== Vitis vinifera VIT_07s0005g06290, Cytochrome b5 heme-binding domain-containing protein ==

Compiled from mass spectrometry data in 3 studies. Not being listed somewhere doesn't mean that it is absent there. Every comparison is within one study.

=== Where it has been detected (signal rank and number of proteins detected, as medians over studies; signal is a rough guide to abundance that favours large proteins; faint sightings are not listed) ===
• leaf petiole: no. 400 of 3900 (1 study)
• leaf petiole (Vitis vinifera with Grapevine red blotch virus): no. 410 of 4000 (1 study)
• berry skin (Vitis vinifera with Vitis berlandieri with Vitis riparia): no. 420 of 1000 (1 study)
• leaf (Vitis vinifera with Grapevine red blotch virus): no. 840 of 3000 (1 study)
• berry skin: no. 530 of 1000 (1 study)
• leaf: no. 920 of 2900 (1 study)
• young leaf (Vitis vinifera with Grapevine red blotch virus): no. 940 of 2400 (1 study)
• young leaf: no. 1000 of 2400 (1 study)

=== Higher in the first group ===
• post-veraison vs pre-veraison [berry mesocarp of Niagara Rosada grapevine]: 1.7-fold (n=3)
• post-veraison vs veraison [berry mesocarp of Niagara Rosada grapevine]: 1.5-fold (n=3)